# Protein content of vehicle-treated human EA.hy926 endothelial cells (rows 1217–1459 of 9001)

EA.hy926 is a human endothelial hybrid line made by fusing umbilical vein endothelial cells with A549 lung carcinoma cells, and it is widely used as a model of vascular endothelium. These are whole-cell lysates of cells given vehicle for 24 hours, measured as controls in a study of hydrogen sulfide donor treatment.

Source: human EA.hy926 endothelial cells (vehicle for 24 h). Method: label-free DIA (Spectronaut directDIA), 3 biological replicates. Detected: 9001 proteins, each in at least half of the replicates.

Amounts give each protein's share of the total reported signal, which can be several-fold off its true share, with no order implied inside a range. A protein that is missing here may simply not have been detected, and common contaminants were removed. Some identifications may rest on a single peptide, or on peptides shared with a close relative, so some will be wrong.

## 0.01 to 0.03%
ACOT13
ADA
ADH5
AGK
AKR1A1
ANXA7
APLP2
ARHGAP17
ARHGAP18
ARL2
ATG3
ATP6V1G1
AXL
B4DUI8 (Actin, aortic smooth muscle)
B4DWZ4 (Flap endonuclease 1)
BAG2
BAG6
CARM1
CARS1
CAT
CCDC86
CD109
CD151
CDH5
CDK7
CHAMP1
CHCHD3
CLINT1
CLIP1
CLPX
CLUH
CMBL
CMPK1
CNDP2
CNOT1
COA4
COQ6
CPSF7
CRKL
CRTAP
CRYZ
CSK
CSTB
CSTF1
CSTF3
CTSZ
CUL2
CUL3
DAG1
DCTN3
DCTPP1
DDX39A
DENR
DNAJA1
DNAJA3
DNAJB1
DNAJC9
DNASE2
DPM1
DPP7
DRG1
ECHDC1
ECHS1
EIF2A
EIF3I
ERGIC1
ESD
FAM162A
FDXR
FHL2
FIP1L1
FLOT2
FN1
G3V325 (cDNA FLJ56092, highly similar to Pentatricopeptide repeat protein 1)
GAPVD1
GBF1
GCN1
GDI1
GET3
GET4
GFPT1
GHITM
GLG1
GNB4
GNL3
GRPEL1
HEBP1
HEXIM1
HGS
HNRNPF
HPRT1
HS1BP3
HSPA13
HSPA2
HUWE1
IL18
IPO4
ISOC1
IWS1
KLC1
LAMTOR1
LANCL1
LARP1
LARP4
LIMS3
LMAN2L
LRPAP1
LSM12
LSM6
LUC7L2
MAD2L1
MBNL1
MEF2D/DAZAP1
MEMO1
METAP2
MGAT2
MOGS
MRPL41
MRPL49
MRPL58
MRPS22
MRPS27
MRPS28
MRTO4
MSH2
MTHFD2
MYG1
NACC1
NBN
NCAPD2
NCAPH
NCKAP1
NCLN
NDUFAF3
NOC3L
NUCB2
NUDCD1
NUFIP1
NUP155
NUP43
NXF1
OGFR
P3H1
PAK2
PDCD11
PDIA5
PDLIM4
PDPR
PEA15
PGM1
PGM2
PITPNB
PLBD2
PLEC1
PLXNA1
PNPLA6
PNPT1
POLR2G
PPFIBP1
PPP1R12A
PQBP1
PRCP
PRKAR1A
PRRC1
PRRC2C
PSMC6
PSMD9
PTPN11
PURA
PWP2
PYCR2
Q96DP0 (cDNA FLJ31479 fis, clone NT2NE2001634, moderately similar to NADH-UBIQUINONE OXIDOREDUCTASE 9 KD SUBUNIT)
RAB32
RAB3B
RAD23A
RANBP1
RBM42
RBX1
RCC2
RER1
RFC4
RNPEP
RPA3
RPRD1A
RRP15
RRP9
RSU1
S100A11
SAMD9
SAMHD1
SAP30BP
SARS1
SCCPDH
SEC13
SEC16A
SEC23IP
SEPTIN11
SEPTIN2
SERPINB9
SF1
SFXN1
SH3GL1
SLC25A11
SLIRP
SLIT1
SLK
SMAP
SMARCB1
SNCG
SOD2
SPDL1
SPNS1
SRP14
SSR3
STK24
STX7
SURF4
TACO1
TAOK3
TBCA
TBL3
TEX10
TFG
THOC1
TIMM50
TIMM8A
TMED10
TMTC3
TSFM
TTC1
TUBG1
TWF1
UBE2L3
UFD1
UQCRC1
USP9X
UTP14A
UTRN
WDR12
WDR18
WDR3
YME1L1
ZNF326